Protein argonaute-2 (ago2) in Danio rerio

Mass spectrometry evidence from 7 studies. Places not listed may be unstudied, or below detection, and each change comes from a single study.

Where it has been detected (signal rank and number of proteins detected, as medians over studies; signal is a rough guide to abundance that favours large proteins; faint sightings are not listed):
atrium | #1200 of 5300 (1 study)
ventricle | #1300 of 5000 (1 study)
liver | #1600 of 5200 (1 study)
embryo | #2200 of 7700 (1 study)
PAC2 cells | #2400 of 6400 (1 study)
sperm | #2400 of 4700 (1 study)
larva | #3800 of 6000 (1 study)

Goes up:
zebrafish PAC2 embryonic cell line cultured cells | day 28 (late stationary phase) vs day 4 (early exponential phase) | 1.5x (n=3)

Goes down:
whole eyes of adult zebrafish | bbs1 knockout vs wild type | 3x (n=4)